== MSH2 DNA mismatch repair protein MSH2 in Saccharomyces cerevisiae [P25847] ==

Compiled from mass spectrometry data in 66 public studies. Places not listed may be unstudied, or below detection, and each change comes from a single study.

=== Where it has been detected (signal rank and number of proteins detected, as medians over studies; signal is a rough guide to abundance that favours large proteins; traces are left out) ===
  cultured cells: no. 1300 of 3500 (55 studies, middle half 1000 to 1700)
  meiotic cells: no. 1500 of 2600 (1 study)

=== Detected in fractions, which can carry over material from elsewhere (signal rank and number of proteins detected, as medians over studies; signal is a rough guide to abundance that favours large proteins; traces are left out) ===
  cultured cells, pellet fraction (high molecular weight complexes): no. 100 of 830 (1 study)
  cultured cells, chromatin: no. 390 of 4300 (2 studies, 120 to 660)
  cultured cells, nucleus: no. 490 of 3400 (1 study)
  cultured cells, ribosomes: no. 420 of 1900 (1 study)
  cultured cells, ER membranes, Rtn1 immunoisolation: no. 490 of 2300 (1 study)
  cultured cells, ER membranes, Elo3 immunoisolation: no. 530 of 2100 (1 study)
  cultured cells, crude membranes: no. 750 of 3500 (1 study)
  cultured cells, carbonate-washed membranes: no. 720 of 2900 (1 study)

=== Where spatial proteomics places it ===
  nucleus: yeast cells

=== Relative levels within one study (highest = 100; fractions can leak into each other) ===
  fractions of cultured cells: 78,000 g pellet 100, 24,000 g pellet 80, 6,000 g pellet 80, 3,000 g pellet 73, down to cytosol 40

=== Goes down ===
  42 °C for 60 min vs 25 °C, Hsf1-depleted Msn2/4-deleted cells [Saccharomyces cerevisiae cells]: 5.2-fold (n=3)
  prior heat shock vs no heat shock, 20 h glucose starvation [haploid Saccharomyces cerevisiae cells grown in SCD medium]: 1.6-fold (n=4)

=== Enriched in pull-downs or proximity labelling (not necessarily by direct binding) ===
  UV-crosslinked photoreactive cholesterol pull-down vs non-crosslinked control [cytosol fraction of Saccharomyces cerevisiae enriched for sterol-binding proteins, captured with photoreactive clickable cholesterol]: 2.5-fold (n=4)
  GFP-Psf2 pull-down vs untagged control, hydroxyurea-arrested S phase [anti-GFP pull-downs from Saccharomyces cerevisiae cells]: 4.3-fold (n=3)